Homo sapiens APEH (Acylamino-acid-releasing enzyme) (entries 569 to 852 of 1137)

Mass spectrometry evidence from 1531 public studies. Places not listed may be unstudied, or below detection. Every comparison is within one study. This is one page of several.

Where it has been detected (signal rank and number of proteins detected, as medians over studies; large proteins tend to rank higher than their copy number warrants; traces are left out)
* THP-1 macrophages: #1100 of 4000 (10 studies, middle half 1000 to 1200)
* parietal cortex: #1100 of 3700 (1 study)
* white matter: #970 of 3100 (4 studies, 860 to 1100)
* ascending colon: #830 of 2300 (1 study)
* distal colon: #690 of 1600 (1 study)
* melanoma tumor: #910 of 2700 (1 study)
* Hep3B2.1-7 cells: #1400 of 6600 (1 study)
* SNU-475 cells: #560 of 1000 (1 study)
* C-28/I2 cells: #1100 of 3800 (1 study)
* inner limiting membrane: #460 of 670 (1 study)
* HMy2.C1R cells: #1500 of 7700 (1 study)
* bladder cancer cell lines: #1200 of 4900 (1 study)
* cardiac fibroblasts: #1000 of 3200 (2 studies, 900 to 1100)
* temporal lobe: #1100 of 3800 (1 study)
* breast: #910 of 2600 (5 studies, 450 to 1200)
* terminal ileum: #690 of 1500 (1 study)
* KARPAS-45 cells: #1000 of 3400 (1 study)
* DKFZ-BT40 cells: #1400 of 5600 (1 study)
* premotor cortex: #1100 of 3700 (1 study)
* spleen: #1000 of 3200 (1 study)
* KGN cells: #1200 of 4100 (3 studies, 1100 to 1300)
* synovial fibroblasts: #1400 of 6000 (1 study)
* T-REx-293 cells: #1500 of 7100 (2 studies, 1400 to 1700)
* carotid atherosclerotic plaque: #1000 of 3000 (2 studies, 620 to 1400)
* podocytes: #940 of 2700 (2 studies, 690 to 1200)
* HCT-15 cells: #1400 of 5900 (2 studies, 380 to 2400)
* glomeruli: #670 of 1300 (4 studies, 240 to 1300)
* testis: #1100 of 3900 (2 studies, 880 to 1400)
* coronary artery endothelial cells: #1300 of 4700 (3 studies, 1200 to 1300)
* cerebellum: #1100 of 3700 (5 studies, 1000 to 2000)
* air-liquid interface bronchial epithelial cultures (Homo sapiens with Rhinovirus C): #810 of 1900 (1 study)
* HEK293 cells: #1400 of 5500 (51 studies, middle half 1100 to 1700)
* occipital artery: #1200 of 4200 (1 study)
* Burkitt lymphoma tumor: #1300 of 4900 (1 study)
* endothelial cells: #1200 of 4300 (1 study)
* tonsil: #1100 of 3600 (2 studies, 920 to 1300)
* interventricular septum: #1400 of 5400 (1 study)
* AC16 cells: #1500 of 6500 (2 studies, 1400 to 1700)
* SNU-423 cells: #1500 of 6600 (1 study)
* Huh7 cells (Homo sapiens with MERS coronavirus): #1600 of 6900 (1 study)
* HEK293T cells: #1400 of 5300 (45 studies, middle half 1100 to 1800)
* sweat: #570 of 920 (2 studies)
* occipital cortex: #1200 of 3800 (1 study)
* kidney endothelial cells: #1800 of 8500 (1 study)
* hTERT RPE-1 cells: #1600 of 7100 (3 studies, 800 to 4200)
* endothelial colony forming cells: #1700 of 8300 (1 study)
* bone marrow mesenchymal progenitor cells: #1100 of 3500 (1 study)
* rectal cancer: #1200 of 4000 (1 study)
* epiretinal membrane: #650 of 1200 (1 study)
* activated CD4+ T cells: #1100 of 3400 (1 study)
* Capan-2 cells: #940 of 2400 (3 studies, 810 to 980)
* temporal artery: #1200 of 4200 (1 study)
* lymph node: #860 of 2000 (1 study)
* K029A cells: #1600 of 6600 (1 study)
* Ewing sarcoma xenograft tumors (Homo sapiens with Mus musculus): #1400 of 5600 (1 study)
* Huh-7 Lunet cells: #1000 of 2700 (1 study)
* SCC61 cells: #1100 of 3300 (1 study)
* alveolar type 2 epithelial cells: #980 of 2600 (1 study)
* trophectoderm stem cells: #1100 of 3000 (1 study)
* LP-1 cells: #1800 of 8100 (1 study)
* fibroblasts: #1500 of 5700 (6 studies, 910 to 2500)
* oral squamous cell carcinoma tissue: #810 of 1700 (1 study)
* THP-1 cells (Homo sapiens with Mycobacterium marinum): #1100 of 3100 (1 study)
* A549 cells (Homo sapiens with Severe acute respiratory syndrome coronavirus 2): #1200 of 4100 (4 studies, 940 to 1900)
* HSB-2 cells: #1100 of 3300 (1 study)
* MIA PaCa-2 cells: #1400 of 5200 (12 studies, middle half 1100 to 1700)
* 293T cells (Homo sapiens with Severe acute respiratory syndrome coronavirus 2): #1700 of 7600 (1 study)
* Flp-In 293 cells: #1700 of 7700 (1 study)
* neurons: #1500 of 5800 (1 study)
* SNU-387 cells: #1600 of 6300 (2 studies, 1300 to 1800)
* brain microvascular endothelial cells: #1400 of 4900 (5 studies, 1100 to 1400)
* patient-derived glioblastoma cells: #1300 of 4100 (1 study)
* NCI-H23 cells: #1500 of 5400 (2 studies, 1000 to 1900)
* fibroblastic foci: #1000 of 2700 (1 study)
* OV81.2 cells: #1700 of 7200 (1 study)
* ACH-3P cells: #1000 of 2600 (1 study)
* HMC3 cells: #1800 of 8100 (2 studies, 610 to 3000)
* adipocytes: #1200 of 3700 (2 studies, 440 to 2000)
* HPAF-II cells: #1000 of 2700 (3 studies, 780 to 1100)
* high-grade glioma: #1200 of 3500 (2 studies, 890 to 1500)
* induced hepatocytes: #1500 of 5900 (1 study)
* liver sinusoidal endothelial cells: #1700 of 6800 (1 study)
* 293T cells: #1500 of 5400 (2 studies, 1200 to 1700)
* UT-7 cells: #1500 of 5900 (1 study)
* oral squamous cell carcinoma: #1400 of 4600 (1 study)
* SiHa cells: #770 of 1400 (1 study)
* esophagus: #1100 of 2800 (6 studies, 640 to 1600)
* circulating osteoprogenitor cells: #1100 of 2900 (1 study)
* SiHa cells (Homo sapiens with Human papillomavirus type 16): #1300 of 3900 (1 study)
* left atrial appendage: #950 of 2200 (1 study)
* PL45 cells: #1000 of 2500 (1 study)
* skin fibroblasts: #1300 of 4100 (9 studies, middle half 630 to 1400)
* hepatic stellate cells: #1600 of 6400 (1 study)
* MelJuSo cells: #1400 of 5000 (2 studies, 1300 to 1600)
* endometrial organoids: #670 of 1100 (1 study)
* sural nerve: #620 of 920 (1 study)
* memory T cells: #1500 of 5500 (1 study)
* iPSC-derived endothelial cells: #1700 of 6700 (1 study)
* duodenum: #790 of 1500 (1 study)
* 451Lu cells: #1300 of 4000 (1 study)
* colorectal adenoma: #1500 of 5200 (2 studies, 730 to 2200)
* glomerulus: #890 of 1900 (3 studies, 840 to 900)
* OMM2.3 cells: #1200 of 3300 (1 study)
* meibomian gland carcinoma cells: #1300 of 3800 (1 study)
* epithelial cells: #1100 of 2900 (1 study)
* induced regulatory T cells: #1200 of 3500 (1 study)
* aortic valve: #1300 of 3800 (1 study)
* Caki-1 cells: #1100 of 2800 (2 studies, 940 to 1300)
* head and neck squamous cell carcinoma tumor: #2000 of 9200 (1 study)
* Hs 766T cells: #1000 of 2400 (2 studies, 1000 to 1100)
* RC-K8 cells: #1900 of 7800 (1 study)
* colon submucosa/wall: #1200 of 3000 (1 study)
* tumor interstitial fluid: #1000 of 2200 (1 study)
* tumor pericytes: #1600 of 5600 (1 study)
* pancreas: #1100 of 2600 (7 studies, 160 to 1200)
* maternal-fetal contact region: #740 of 1200 (1 study)
* naive pluripotent stem cells: #1400 of 4300 (1 study)
* cytotrophoblast progenitor cells: #1200 of 2900 (1 study)
* WaGa cells (Homo sapiens with Merkel cell polyomavirus): #1400 of 4200 (1 study)
* A673 cells: #1600 of 5900 (2 studies, 1600 to 1700)
* pancreatic tumor stroma: #940 of 1900 (1 study)
* H4 cells: #1500 of 5100 (1 study)
* UM-UC-3 cells: #1400 of 4100 (2 studies, 830 to 1900)
* glioblastoma tumor: #1200 of 3100 (1 study)
* iPSC-derived cardiac cells: #1800 of 6800 (1 study)
* colon organoids: #1200 of 3300 (3 studies, 250 to 1400)
* bronchoalveolar lavage fluid: #940 of 1900 (4 studies, 560 to 1500)
* visceral adipose tissue: #1000 of 2300 (3 studies, 650 to 1300)
* DKFZ-BT66 cells: #1600 of 5700 (1 study)
* esophageal epithelium: #1100 of 2500 (1 study)
* urine: #970 of 2000 (5 studies, 550 to 1200)
* D283 Med cells: #2100 of 9600 (1 study)
* telencephalic organoids: #1700 of 5900 (1 study)
* A375R cells: #1600 of 5600 (1 study)
* NBL-S cells: #1400 of 3900 (1 study)
* Huh7 xenograft tumor (Homo sapiens with Mus musculus): #1500 of 4400 (1 study)
* H4 neuroglioma cells: #1300 of 3500 (1 study)
* dermal interstitial fluid: #790 of 1300 (1 study)
* CFPAC-1 cells: #1000 of 2200 (2 studies, 800 to 1300)
* WM-266-4 cells: #1100 of 2500 (1 study)
* colon cancer cells: #1700 of 6100 (1 study)
* olfactory mucosa: #1300 of 3300 (1 study)
* Caki-2 cells: #1300 of 3300 (1 study)
* astrocytes (Homo sapiens with Severe acute respiratory syndrome coronavirus 2): #1700 of 5600 (1 study)
* A549-ACE2 cells: #1700 of 5700 (3 studies, 540 to 2200)
* A549-ACE2 cells (Homo sapiens with Severe acute respiratory syndrome coronavirus 2): #1700 of 5700 (3 studies, 480 to 2200)
* A549 cells (Homo sapiens with Influenza B virus): #1600 of 5300 (1 study)
* SQ20B cells: #1300 of 3200 (1 study)
* dentate gyrus: #1600 of 4900 (1 study)
* pancreatic ductal adenocarcinoma cells: #840 of 1400 (1 study)
* ERα-CALUX cells: #1500 of 4700 (1 study)
* Hs68 cells: #760 of 1200 (1 study)
* Ramos cells: #1500 of 4500 (5 studies, 620 to 2300)
* RD cells: #2000 of 7700 (2 studies, 1200 to 2700)
* HUVEC: #1800 of 6500 (5 studies, 1000 to 2100)
* amygdala: #930 of 1700 (1 study)
* myospheres: #1100 of 2500 (1 study)
* EBC-1 cells: #1900 of 7100 (1 study)
* myoblasts: #1200 of 2700 (2 studies, 960 to 1400)
* NUGC cells: #1100 of 2200 (1 study)
* right atrial appendage: #1400 of 3900 (1 study)
* SK-N-SH cells (Homo sapiens with Japanese encephalitis virus): #1300 of 3200 (1 study)
* Expi293F cells: #1300 of 3400 (1 study)
* infrarenal aorta: #1100 of 2300 (1 study)
* cardiac microtissue: #1300 of 3300 (1 study)
* pluripotent stem cell-derived neurons: #1500 of 4100 (1 study)
* SK-N-SH cells: #1300 of 3300 (1 study)
* Mast97 cells: #2100 of 8700 (1 study)
* HFF-1 cells (Homo sapiens with Monkeypox virus): #1300 of 3000 (1 study)
* SK-MEL-239 cells: #1600 of 4700 (1 study)
* foreskin fibroblasts: #1300 of 3000 (3 studies, 1100 to 1400)
* OE33 cells: #1600 of 4600 (2 studies, 790 to 2300)
* Huh7 cells (Homo sapiens with Severe acute respiratory syndrome coronavirus 2): #1800 of 5900 (2 studies, 1600 to 1900)
* PNT1A cells: #1700 of 5300 (1 study)
* JHOC-5 cells: #1900 of 6900 (2 studies, 1500 to 2300)
* bone marrow mesenchymal stromal cells: #1600 of 4800 (2 studies, 1500 to 1700)
* epidermis: #1100 of 2100 (4 studies, 450 to 1200)
* SK-N-SH cells (Homo sapiens with West Nile virus): #1300 of 3200 (1 study)
* BT12 cells: #1100 of 2400 (1 study)
* cardiac organoids: #1700 of 5200 (2 studies, 1200 to 2200)
* MDA-MB-415 cells: #1500 of 4000 (1 study)
* paraganglioma: #1400 of 3500 (1 study)
* astrocytes (Homo sapiens with Human immunodeficiency virus 1 with Severe acute respiratory syndrome coronavirus 2): #1800 of 5600 (1 study)
* HaCaT cells (Homo sapiens with Human alphaherpesvirus 1): #1800 of 5800 (1 study)
* SUIT-2 cells: #1100 of 2300 (2 studies, 870 to 1400)
* C1R cells: #1100 of 2200 (1 study)
* H460 cells: #1900 of 6500 (1 study)
* DAOY cells: #1800 of 5900 (2 studies, 1600 to 2100)
* Purkinje cells: #1400 of 3400 (1 study)
* intestine: #1200 of 2400 (2 studies, 1100 to 1200)
* HFF-1 cells (Homo sapiens with Human betaherpesvirus 5): #1700 of 5100 (1 study)
* HLE-B3 cells: #1600 of 4600 (1 study)
* Ewing sarcoma cells: #2000 of 7300 (1 study)
* HFE cells: #980 of 1700 (1 study)
* brown adipocytes: #1300 of 3100 (1 study)
* internal thoracic artery endothelial cells: #1300 of 3000 (1 study)
* BxPC-3 cells: #1400 of 3300 (3 studies, 830 to 1400)
* PeTa cells: #1500 of 3700 (1 study)
* SEM cells: #2200 of 8100 (1 study)
* HPDE cells: #1300 of 2500 (1 study)
* femoral artery: #1500 of 3600 (1 study)
* muscle-tendon tissue: #1400 of 3000 (1 study)
* pheochromocytoma cells: #1500 of 3600 (1 study)
* tumor-associated macrophages: #1700 of 4700 (2 studies, 620 to 2800)
* myoblasts (Homo sapiens with Zika virus): #1500 of 3300 (1 study)
* temporal cortex: #1800 of 4800 (2 studies, 1400 to 2100)
* frontal lobe: #1400 of 3000 (1 study)
* MO3.13 cells: #1200 of 2400 (2 studies, 1000 to 1500)
* thyroid: #1100 of 1900 (3 studies, 720 to 1400)
* VL-17A cells: #2000 of 6100 (1 study)
* lung alveoli: #1100 of 1700 (1 study)
* HMEC-1 cells: #1500 of 3300 (1 study)
* H1688 cells: #1200 of 2200 (1 study)
* H1792 cells: #1400 of 2900 (1 study)
* HGEK-16 gingival keratinocytes (Homo sapiens with Aggregatibacter actinomycetemcomitans): #1500 of 3300 (1 study)
* ES-2 cells: #1800 of 4800 (1 study)
* ECRF24 cells: #1500 of 3300 (1 study)
* endometrium: #1600 of 4000 (1 study)
* WPMY-1 cells: #1500 of 3100 (1 study)
* diffuse intrinsic pontine glioma cells: #1500 of 3300 (1 study)
* KCNR cells: #2500 of 8700 (1 study)
* amnion: #1200 of 2100 (1 study)
* PANC-1 and stellate cell co-culture: #1200 of 2200 (1 study)
* AMO-1 cells: #1700 of 3900 (2 studies, 1500 to 1800)
* HGEK-16 gingival keratinocytes (Homo sapiens with Aggregatibacter aphrophilus): #1500 of 3300 (1 study)
* JSQ-3 cells: #1500 of 3300 (1 study)
* EA.hy926 cells: #2400 of 7900 (2 studies, 2300 to 2500)
* pancreatic ductal adenocarcinoma xenograft (Homo sapiens with Mus musculus): #1400 of 2800 (1 study)
* HBLAK cells: #1400 of 2400 (1 study)
* aortic smooth muscle cells: #2000 of 5300 (1 study)
* mitral valve: #1500 of 3000 (1 study)
* triple-negative breast cancer cells: #1300 of 2300 (1 study)
* HGEK-16 gingival keratinocytes (Homo sapiens with Aggregatibacter aphrophilus with Aggregatibacter actinomycetemcomitans): #1600 of 3300 (1 study)
* BT40 cells: #1900 of 4600 (1 study)
* 786-O cells: #1200 of 1900 (2 studies, 930 to 1500)
* HEK293T cells (Homo sapiens with Severe acute respiratory syndrome coronavirus 2): #2000 of 5200 (1 study)
* ovary: #1700 of 3600 (2 studies, 1400 to 2000)
* teratoma: #1700 of 3400 (1 study)
* SGBS preadipocytes: #1500 of 2600 (1 study)
* dermis: #1500 of 2500 (2 studies, 1300 to 1600)
* A549-ACE2 cells (Homo sapiens with Severe acute respiratory syndrome-related coronavirus): #2200 of 5700 (1 study)
* HSC-6 cells: #1700 of 3200 (1 study)
* KYSE-270 cells: #2700 of 8300 (1 study)
* hTERT-BJ-5ta fibroblasts: #1400 of 2300 (1 study)
* myotubes: #1500 of 2500 (3 studies, 850 to 1700)
* HCCLM3 cells: #2300 of 5800 (1 study)
* NCI-H660 cells: #3000 of 9500 (1 study)
* SU.86.86 cells: #2700 of 7900 (1 study)
* H1975 cells: #1700 of 3000 (1 study)
* MAST109 cells: #2900 of 8700 (1 study)
* HK-2 cells (Homo sapiens with Severe acute respiratory syndrome coronavirus 2): #2100 of 4300 (1 study)
* SK-N-BE(2) cells: #2500 of 6600 (2 studies, 1700 to 3400)
* HGEK-16 gingival keratinocytes: #1700 of 3100 (1 study)
* AC16 cells (Homo sapiens with Severe acute respiratory syndrome coronavirus 2): #2100 of 4400 (1 study)
* bile duct: #2200 of 4600 (1 study)
* adipose-derived stem cells: #1800 of 3100 (1 study)
* adrenal medulla: #1700 of 2400 (1 study)
* sensorimotor cortex: #2000 of 3200 (1 study)
* iPSC-derived cardioids: #2300 of 4600 (1 study)
* H1944 cells: #1800 of 2700 (1 study)
* SU-DIPGXIII cells: #1800 of 2600 (1 study)
* MRC-5 cells: #2100 of 3500 (1 study)
* Flp-In T-REx 293 cells: #3200 of 8300 (1 study)
* NLF cells: #2100 of 3600 (1 study)
* CuFi-5 cells: #2200 of 3700 (1 study)
* A549 cells (Homo sapiens with Human adenovirus C serotype 5): #2700 of 5600 (1 study)
* HSMM-C3 cells: #2300 of 4100 (1 study)
* OCI cells: #2000 of 2900 (1 study)
* TIG-3 cells: #3000 of 6700 (1 study)
* middle temporal gyrus: #2100 of 3200 (1 study)
* neuroblastoma cells: #2300 of 3800 (1 study)
* SK-N-BE(2)-C cells: #2700 of 4700 (1 study)
* IMR-32 cells: #2200 of 3200 (1 study)
* craniopharyngioma: #2400 of 3600 (1 study)
* BE(2)-C cells: #3500 of 7400 (1 study)
* HK-2 cells: #2900 of 4600 (2 studies, 2700 to 3100)
* OV231 cells: #3800 of 7200 (1 study)
* SK-N-BE(2) cells (Homo sapiens with Human alphaherpesvirus 3): #3600 of 5600 (1 study)
* N/TERT-1 keratinocytes: #4000 of 6900 (1 study)
* fibroblasts (Homo sapiens with Human betaherpesvirus 5): #4500 of 6900 (1 study)
* PEO1 cells: #4400 of 6300 (1 study)

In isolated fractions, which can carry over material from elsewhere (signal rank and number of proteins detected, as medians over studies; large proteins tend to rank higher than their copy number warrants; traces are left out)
* LNCaP cells, extracellular vesicles: #58 of 3800 (1 study)
* red blood cells, membranes: #42 of 770 (2 studies, 39 to 44)
* LS1034 cells, culture medium: #120 of 5700 (1 study)